# Oryza sativa OsJ_03983 – 40S ribosomal protein S23 [A2ZZB2]

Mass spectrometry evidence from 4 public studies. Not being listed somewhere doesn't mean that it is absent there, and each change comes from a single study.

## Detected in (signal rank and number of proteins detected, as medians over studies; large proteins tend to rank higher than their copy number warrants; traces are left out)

• seed	#140 of 6000 (1 study)
• cultured cells	#320 of 1900 (1 study)
• leaf	#870 of 7800 (3 studies, 160 to 2400)

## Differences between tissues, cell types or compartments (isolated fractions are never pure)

• Oryza sativa | seed vs leaf | 2× higher (n=3)